## Danio rerio cAMP-dependent protein kinase type I-alpha regulatory subunit (prkar1ab)

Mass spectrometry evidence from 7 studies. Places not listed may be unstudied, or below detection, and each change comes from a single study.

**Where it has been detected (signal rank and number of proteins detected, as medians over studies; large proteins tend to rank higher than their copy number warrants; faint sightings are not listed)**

PAC2 cells	#870 of 6400 (1 study)
sperm	#850 of 4700 (1 study)
atrium	#2400 of 5300 (1 study)
ventricle	#2600 of 5000 (1 study)
larval trunk	#3300 of 6800 (1 study)
embryo	#4200 of 7700 (1 study)
liver	#3500 of 5200 (1 study)
larva	#4100 of 6000 (1 study)